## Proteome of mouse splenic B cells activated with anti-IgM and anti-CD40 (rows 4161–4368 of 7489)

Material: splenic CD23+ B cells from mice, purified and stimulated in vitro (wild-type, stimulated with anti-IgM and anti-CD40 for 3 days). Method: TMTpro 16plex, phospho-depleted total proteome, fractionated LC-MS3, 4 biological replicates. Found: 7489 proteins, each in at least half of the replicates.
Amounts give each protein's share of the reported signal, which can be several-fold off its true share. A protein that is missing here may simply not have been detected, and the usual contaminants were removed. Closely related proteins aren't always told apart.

| rank | gene | protein id | protein name | amount (ppm) |
| --- | --- | --- | --- | --- |
| 4161 | Slc44a1 | A2AMH4 | Choline transporter-like protein 1 | 61 |
| 4162 | Cyb5b | Q3TH64 | Cytochrome b5 heme-binding domain-containing protein | 61 |
| 4163 | Slc35a4 | A0A087WQH8 | Probable UDP-sugar transporter protein SLC35A4 | 61 |
| 4164 | Afg1l | Q3V384 | AFG1-like ATPase | 61 |
| 4165 | Nfyc | Q7TPS7 | Nfyc protein | 61 |
| 4166 | Snrnp27 | Q8K194 | U4/U6.U5 small nuclear ribonucleoprotein 27 kDa protein | 61 |
| 4167 | Znf263 | Q8CF60 | Zinc finger protein 263 | 61 |
| 4168 | Smg7 | Q5RJH6 | Nonsense-mediated mRNA decay factor SMG7 | 61 |
| 4169 | Ift22 | Q9DAI2 | Intraflagellar transport protein 22 homolog | 61 |
| 4170 | Bmi1 | Q2LC58 | Polycomb complex protein BMI-1 | 61 |
| 4171 | Fads2 | Q9Z0R9 | Acyl-CoA 6-desaturase | 61 |
| 4172 | Pdcl | Q3UZN6 | Phosducin domain-containing protein | 61 |
| 4173 | Gpr171 | Q8BG55 | G-protein coupled receptor 171 | 61 |
| 4174 | Smyd3 | Q3TIF7 | Uncharacterized protein | 61 |
| 4175 | Ube2j1 | Q3UDP8 | UBC core domain-containing protein | 61 |
| 4176 | Fcho1 | Q8K285 | F-BAR domain only protein 1 | 61 |
| 4177 | Lamtor3 | Q542I7 | Late endosomal/lysosomal adaptor and MAPK and MTOR activator 3 | 61 |
| 4178 | Trappc6b | Q9D289 | Trafficking protein particle complex subunit 6B | 61 |
| 4179 | Ptpra | Q91V35 | Receptor-type tyrosine-protein phosphatase alpha | 61 |
| 4180 | Gtf2h3 | Q3UZB8 | Uncharacterized protein | 61 |
| 4181 | Cdyl2 | Q3UQV4 | Chromo domain-containing protein | 60 |
| 4182 | Gpatch11 | A0A0R4J215 | Coiled-coil domain-containing protein 75 | 60 |
| 4183 | Tatdn1 | Q6P8M1 | Deoxyribonuclease TATDN1 | 60 |
| 4184 | Ube2srt | A0A6I8MX03 | UBC core domain-containing protein | 60 |
| 4185 | Gdpgp1 | Q3TLS3 | GDP-D-glucose phosphorylase 1 | 60 |
| 4186 | Tpm1 | G5E8R2 | Tropomyosin alpha-1 chain | 60 |
| 4187 | Bola2 | Q8BGS2 | BolA-like protein 2 | 60 |
| 4188 | Cbr1 | B2RXY7 | Carbonyl reductase 1 | 60 |
| 4189 | Ccm2 | Q8K2Y9 | Cerebral cavernous malformations protein 2 homolog | 60 |
| 4190 | Rab8a | Q3UHW5 | Uncharacterized protein | 60 |
| 4191 | Grsf1 | Q8C5Q4 | G-rich sequence factor 1 | 60 |
| 4192 | Nol12 | Q8BG17 | Nucleolar protein 12 | 60 |
| 4193 | Bsdc1 | Q80Y55 | BSD domain-containing protein 1 | 60 |
| 4194 | Q9D8S2 | Q9D8S2 | AP complex subunit beta | 60 |
| 4195 | Nipsnap3b | Q9CQE1 | Protein NipSnap homolog 3B | 60 |
| 4196 | Prkci | Q62074 | Protein kinase C iota type | 60 |
| 4197 | Mcrs1 | Q3TYU7 | FHA domain-containing protein | 60 |
| 4198 | Nin | Q61043 | Ninein | 60 |
| 4199 | Slfn2 | Q9Z0I6 | Schlafen family member 2 | 60 |
| 4200 | Chmp2b | A0A338P7L8 | Charged multivesicular body protein 2b | 60 |
| 4201 | Slc1a5 | Q9ESU7 | Amino acid transporter | 60 |
| 4202 | Nrf1 | Q8CAV3 | TGS domain-containing protein | 60 |
| 4203 | Nudt2 | Q3V1C8 | Bis(5'-nucleosyl)-tetraphosphatase [asymmetrical] | 60 |
| 4204 | Dck | P43346 | Deoxycytidine kinase | 60 |
| 4205 | Pmf1 | Q9CPV5 | Polyamine-modulated factor 1 | 60 |
| 4206 | Aff1 | O35233 | MAF4 | 60 |
| 4207 | B2m | P01887 | Beta-2-microglobulin | 60 |
| 4208 | Qtrt2 | B8ZXI1 | Queuine tRNA-ribosyltransferase accessory subunit 2 | 60 |
| 4209 | Eapp | Q3UM97 | Uncharacterized protein | 60 |
| 4210 | Mpdu1 | Q9R0Q9 | Mannose-P-dolichol utilization defect 1 protein | 60 |
| 4211 | Rbm15b | Q6PHZ5 | Putative RNA-binding protein 15B | 60 |
| 4212 | Tdp2 | Q9JJX7 | Tyrosyl-DNA phosphodiesterase 2 | 60 |
| 4213 | Mrpl58 | Q8R035 | Large ribosomal subunit protein mL62 | 60 |
| 4214 | Wwp2 | I3RSH5 | E3 ubiquitin-protein ligase | 60 |
| 4215 | Akt3 | Q9WUA6 | RAC-gamma serine/threonine-protein kinase | 60 |
| 4216 | Cryl1 | A7VMV2 | L-gulonate 3-dehydrogenase | 60 |
| 4217 | Cep68 | Q3TRP8 | Centrosomal protein of 68 kDa | 60 |
| 4218 | Ergic3 | Q9CQE7 | Endoplasmic reticulum-Golgi intermediate compartment protein 3 | 60 |
| 4219 | Ppp1r8 | Q8R3G1 | Nuclear inhibitor of protein phosphatase 1 | 59 |
| 4220 | Tubb4a | Q9D6F9 | Tubulin beta-4A chain | 59 |
| 4221 | Rad51c | Q924H5 | DNA repair protein RAD51 homolog 3 | 59 |
| 4222 | Med8 | Q9D7W5 | Mediator of RNA polymerase II transcription subunit 8 | 59 |
| 4223 | Tpp1 | Q3TDY6 | Tripeptidyl aminopeptidase | 59 |
| 4224 | Nepro | Q8R2U2 | Nucleolus and neural progenitor protein | 59 |
| 4225 | Supt20 | A0A0G2JGY6 | SPT20 SAGA complex component | 59 |
| 4226 | Tespa1 | Q3U132 | Protein TESPA1 | 59 |
| 4227 | Ino80c | Q8BHA0 | INO80 complex subunit C | 59 |
| 4228 | Phyh | O35386 | Phytanoyl-CoA dioxygenase, peroxisomal | 59 |
| 4229 | Pdpr | Q7TSQ8 | Pyruvate dehydrogenase phosphatase regulatory subunit, mitochondrial | 59 |
| 4230 | Klhl6 | Q6V595 | Kelch-like protein 6 | 59 |
| 4231 | Trit1 | Q80UN9 | tRNA dimethylallyltransferase | 59 |
| 4232 | Foxk2 | Q3UCQ1 | Forkhead box protein K2 | 59 |
| 4233 | Plgrkt | Q9D3P8 | Plasminogen receptor (KT) | 59 |
| 4234 | Sin3b | Q3TXW9 | HDAC_interact domain-containing protein | 59 |
| 4235 | Rgs3 | Q9DC04 | Regulator of G-protein signaling 3 | 59 |
| 4236 | Iba57 | Q8CAK1 | Iron-sulfur cluster assembly factor IBA57, mitochondrial | 59 |
| 4237 | Atxn3 | Q546X9 | Ubiquitinyl hydrolase 1 | 59 |
| 4238 | Rbms1 | E9PZ21 | RNA-binding motif, single-stranded-interacting protein 1 | 59 |
| 4239 | Ccnd2 | Q4FK45 | Ccnd2 protein | 59 |
| 4240 | Coq8b | E9QLB8 | Atypical kinase COQ8B, mitochondrial | 59 |
| 4241 | Itga4 | Q6NV53 | Integrin alpha 4 | 59 |
| 4242 | Rab5c | P35278 | Ras-related protein Rab-5C | 59 |
| 4243 | Itga6 | Q8CC06 | Integrin_alpha2 domain-containing protein | 59 |
| 4244 | Fbxl18 | Q3U4A0 | F-box domain-containing protein | 59 |
| 4245 | Cox15 | Q8BJ03 | Heme A synthase COX15 | 59 |
| 4246 | Tmem19 | Q91W52 | Transmembrane protein 19 | 59 |
| 4247 | Fcho2 | Q3UQN2 | F-BAR domain only protein 2 | 59 |
| 4248 | Tmem30a | Q8VEK0 | Cell cycle control protein 50A | 58 |
| 4249 | Esco2 | Q8CIB9 | N-acetyltransferase ESCO2 | 58 |
| 4250 | Med18 | Q9CZ82 | Mediator of RNA polymerase II transcription subunit 18 | 58 |
| 4251 | Angel2 | Q8K1C0 | Protein angel homolog 2 | 58 |
| 4252 | Stx16 | Q0VGN4 | Stx16 protein | 58 |
| 4253 | Cep41 | Q3TUE7 | Rhodanese domain-containing protein | 58 |
| 4254 | Ric1 | Q69ZJ7 | Guanine nucleotide exchange factor subunit RIC1 | 58 |
| 4255 | Mboat7 | Q8CHK3 | Membrane-bound acylglycerophosphatidylinositol O-acyltransferase MBOAT7 | 58 |
| 4256 | Polr1f | B2RT77 | TWIST neighbor | 58 |
| 4257 | Mgat1 | P27808 | Alpha-1,3-mannosyl-glycoprotein 2-beta-N-acetylglucosaminyltransferase | 58 |
| 4258 | Lamtor1 | Q9CQ22 | Ragulator complex protein LAMTOR1 | 58 |
| 4259 | Isy1 | Q69ZQ2 | Pre-mRNA-splicing factor ISY1 homolog | 58 |
| 4260 | Mvb12a | Q78HU3 | Multivesicular body subunit 12A | 58 |
| 4261 | Polr2l | P62876 | DNA-directed RNA polymerases I, II, and III subunit RPABC5 | 58 |
| 4262 | Med20 | Q9R0X0 | Mediator of RNA polymerase II transcription subunit 20 | 58 |
| 4263 | Rbsn | Q80Y56 | Rabenosyn-5 | 58 |
| 4264 | Anxa1 | Q4FJV4 | Annexin | 58 |
| 4265 | Htra2 | Q3TXN0 | PDZ domain-containing protein | 58 |
| 4266 | Orc5 | Q9WUV0 | Origin recognition complex subunit 5 | 58 |
| 4267 | Sephs2 | P97364 | Selenide, water dikinase 2 | 58 |
| 4268 | Rab19 | P35294 | Ras-related protein Rab-19 | 58 |
| 4269 | Cars2 | Q8BYM8 | Probable cysteine--tRNA ligase, mitochondrial | 58 |
| 4270 | Retreg1 | Q8VE91 | Reticulophagy regulator 1 | 58 |
| 4271 | Aup1 | Q3U3K9 | Lipid droplet-regulating VLDL assembly factor AUP1 | 58 |
| 4272 | Supt3 | B0QZW4 | SPT3, SAGA and STAGA complex component | 58 |
| 4273 | Fcgr2b | A0A0B4J1E6 | Fc receptor, IgG, low affinity IIb | 58 |
| 4274 | Rexo1 | Q7TT28 | RNA exonuclease 1 homolog | 58 |
| 4275 | Spout1 | Q3UHX9 | 28S rRNA (uridine-N(3))-methyltransferase | 58 |
| 4276 | Oma1 | Q9D8H7 | Metalloendopeptidase OMA1, mitochondrial | 58 |
| 4277 | Cxxc5 | Q91WA4 | CXXC-type zinc finger protein 5 | 58 |
| 4278 | Fbxo3 | Q9DC63 | F-box only protein 3 | 58 |
| 4279 | Mindy2 | Q6PDI6 | Ubiquitin carboxyl-terminal hydrolase MINDY-2 | 58 |
| 4280 | Gar1 | D3YZ09 | H/ACA ribonucleoprotein complex subunit | 58 |
| 4281 | Kpna1 | Q60960 | Importin subunit alpha-5 | 58 |
| 4282 | Chd6 | A3KFM7 | Chromodomain-helicase-DNA-binding protein 6 | 58 |
| 4283 | Fam185a | Q7TPD2 | Protein FAM185A | 58 |
| 4284 | Fam98a | Q3TJZ6 | Protein FAM98A | 58 |
| 4285 | Isg20 | Q4FK39 | Isg20 protein | 58 |
| 4286 | Ube2h | P62257 | Ubiquitin-conjugating enzyme E2 H | 58 |
| 4287 | Yars2 | Q8BYL4 | Tyrosine--tRNA ligase, mitochondrial | 58 |
| 4288 | Btf3l4 | A2A7Z4 | Transcription factor BTF3 | 58 |
| 4289 | Map4k5 | Q8BPM2 | Mitogen-activated protein kinase kinase kinase kinase 5 | 58 |
| 4290 | Commd4 | Q9CQ02 | COMM domain-containing protein 4 | 58 |
| 4291 | Ubxn2a | Q99KJ0 | UBX domain-containing protein 2A | 58 |
| 4292 | Spcs3 | Q6ZWQ7 | Signal peptidase complex subunit 3 | 57 |
| 4293 | Anxa2 | Q9CZI7 | Annexin | 57 |
| 4294 | Cep63 | U5KVR9 | Centrosomal protein of 63 kDa | 57 |
| 4295 | Tomm20 | Q9DCC8 | Mitochondrial import receptor subunit TOM20 homolog | 57 |
| 4296 | Mrpl21 | Q9D1N9 | Large ribosomal subunit protein bL21m | 57 |
| 4297 | Ppox | P51175 | Protoporphyrinogen oxidase | 57 |
| 4298 | Ttc14 | Q9CSP9 | Tetratricopeptide repeat protein 14 | 57 |
| 4299 | Relb | Q04863 | Transcription factor RelB | 57 |
| 4300 | Utp11 | Q9CZJ1 | Probable U3 small nucleolar RNA-associated protein 11 | 57 |
| 4301 | Akr7a2 | Q8CG76 | Aflatoxin B1 aldehyde reductase member 2 | 57 |
| 4302 | Nadk2 | A0A7P0A156 | NAD kinase 2, mitochondrial | 57 |
| 4303 | Imp3 | Q921Y2 | U3 small nucleolar ribonucleoprotein protein IMP3 | 57 |
| 4304 | Mesd | Q9ERE7 | LRP chaperone MESD | 57 |
| 4305 | Prc1 | G3UW86 | Protein regulator of cytokinesis 1 | 57 |
| 4306 | Slc39a10 | Q6P5F6 | Zinc transporter ZIP10 | 57 |
| 4307 | Ppil1 | Q3U0J1 | Peptidyl-prolyl cis-trans isomerase | 57 |
| 4308 | Zmiz1 | Q6P1E1 | Zinc finger MIZ domain-containing protein 1 | 57 |
| 4309 | Cds2 | Q99L43 | Phosphatidate cytidylyltransferase 2 | 57 |
| 4310 | Cnrip1 | Q5M8N0 | CB1 cannabinoid receptor-interacting protein 1 | 57 |
| 4311 | Bcs1l | Q9CZP5 | Mitochondrial chaperone BCS1 | 57 |
| 4312 | Acox1 | Q9R0H0 | Peroxisomal acyl-coenzyme A oxidase 1 | 57 |
| 4313 | Med19 | Q8C1S0 | Mediator of RNA polymerase II transcription subunit 19 | 57 |
| 4314 | Rpl18 | Q642K1 | Ribosomal protein L18 | 57 |
| 4315 | Ddb2 | Q99J79 | DNA damage-binding protein 2 | 57 |
| 4316 | Grn | Q3U8W3 | Uncharacterized protein | 57 |
| 4317 | Poglut2 | Q9JHP7 | Protein O-glucosyltransferase 2 | 57 |
| 4318 | Ndufaf5 | A2APY7 | Arginine-hydroxylase NDUFAF5, mitochondrial | 57 |
| 4319 | Irgq | Q8VIM9 | Immunity-related GTPase family Q protein | 57 |
| 4320 | Nedd8 | P29595 | Ubiquitin-like protein NEDD8 | 57 |
| 4321 | Gabarapl2 | P60521 | Gamma-aminobutyric acid receptor-associated protein-like 2 | 57 |
| 4322 | Isoc2b | Q9DCC7 | Isochorismatase domain-containing protein 2B | 57 |
| 4323 | Pecam1 | Q8CAW4 | Uncharacterized protein | 57 |
| 4324 | Ska1 | Q9CPV1 | SKA complex subunit 1 | 57 |
| 4325 | Taf9 | Q8VI33 | Transcription initiation factor TFIID subunit 9 | 57 |
| 4326 | Ctsd | Q8C243 | Peptidase A1 domain-containing protein | 57 |
| 4327 | Ggnbp2 | Q5SV77 | Gametogenetin-binding protein 2 | 57 |
| 4328 | Dmac2l | Q9CRA7 | ATP synthase subunit s, mitochondrial | 57 |
| 4329 | Pno1 | Q9CPS7 | RNA-binding protein PNO1 | 57 |
| 4330 | Taf11 | Q99JX1 | Transcription initiation factor TFIID subunit 11 | 57 |
| 4331 | Pfdn2 | O70591 | Prefoldin subunit 2 | 57 |
| 4332 | Cdkal1 | Q91WE6 | Threonylcarbamoyladenosine tRNA methylthiotransferase | 56 |
| 4333 | Aldh3b1 | Q3TX25 | Aldehyde dehydrogenase | 56 |
| 4334 | Naa38 | Q9D2U5 | N-alpha-acetyltransferase 38, NatC auxiliary subunit | 56 |
| 4335 | Polr2i | P60898 | DNA-directed RNA polymerase II subunit RPB9 | 56 |
| 4336 | Hacd3 | Q8K2C9 | Very-long-chain (3R)-3-hydroxyacyl-CoA dehydratase 3 | 56 |
| 4337 | Abhd11 | Q8K4F5 | sn-1-specific diacylglycerol lipase ABHD11 | 56 |
| 4338 | Borcs6 | Q9D6W8 | BLOC-1-related complex subunit 6 | 56 |
| 4339 | Trmt61a | Q80XC2 | tRNA (adenine(58)-N(1))-methyltransferase catalytic subunit TRMT61A | 56 |
| 4340 | Serpinb6b | O08804 | NK13 | 56 |
| 4341 | Nkiras2 | Q9CR56 | NF-kappa-B inhibitor-interacting Ras-like protein 2 | 56 |
| 4342 | Osbpl3 | D3Z194 | Oxysterol-binding protein | 56 |
| 4343 | Ube2z | Q3UE37 | Ubiquitin-conjugating enzyme E2 Z | 56 |
| 4344 | Dzip3 | Q7TPV2 | E3 ubiquitin-protein ligase DZIP3 | 56 |
| 4345 | Parp10 | Q8CIE4 | Protein mono-ADP-ribosyltransferase PARP10 | 56 |
| 4346 | Dus2 | Q9D7B1 | tRNA-dihydrouridine(20) synthase [NAD(P)+]-like | 56 |
| 4347 | Arnt | Q3ULM2 | Aryl hydrocarbon receptor nuclear translocator | 56 |
| 4348 | Asnsd1 | Q8BFS9 | Asparagine synthetase domain-containing protein 1 | 56 |
| 4349 | Slx4ip | Q9D7Y9 | Protein SLX4IP | 56 |
| 4350 | Kat5 | A0A494BAP7 | Histone acetyltransferase | 56 |
| 4351 | Alg8 | Q3URN2 | Alpha-1,3-glucosyltransferase | 56 |
| 4352 | Clec2d | Q91V08 | C-type lectin domain family 2 member D | 56 |
| 4353 | Nudt8 | Q9CR24 | Mitochondrial coenzyme A diphosphatase NUDT8 | 56 |
| 4354 | Vps37b | Q8R0J7 | Vacuolar protein sorting-associated protein 37B | 56 |
| 4355 | Tnip2 | Q99JG7 | TNFAIP3-interacting protein 2 | 56 |
| 4356 | Trabd | Q99JY4 | TraB domain-containing protein | 56 |
| 4357 | Rab22a | P35285 | Ras-related protein Rab-22A | 56 |
| 4358 | Pdlim7 | Q3TJD7 | PDZ and LIM domain protein 7 | 56 |
| 4359 | Nagk | Q9QZ08 | N-acetyl-D-glucosamine kinase | 56 |
| 4360 | Tram1 | Q91V04 | Translocating chain-associated membrane protein 1 | 56 |
| 4361 | Stat5b | P42232 | Signal transducer and activator of transcription 5B | 56 |
| 4362 | Txndc16 | Q7TN22 | Thioredoxin domain-containing protein 16 | 56 |
| 4363 | Gstm1 | P10649 | Glutathione S-transferase Mu 1 | 56 |
| 4364 | Ndufa8 | Q9DCJ5 | NADH dehydrogenase [ubiquinone] 1 alpha subcomplex subunit 8 | 56 |
| 4365 | Vps37a | Q8CHS8 | Vacuolar protein sorting-associated protein 37A | 56 |
| 4366 | Naf1 | E9QJT2 | H/ACA ribonucleoprotein complex non-core subunit NAF1 | 56 |
| 4367 | Trim27 | Q62158 | Zinc finger protein RFP | 56 |
| 4368 | Ltv1 | Q6NSQ7 | Protein LTV1 homolog | 56 |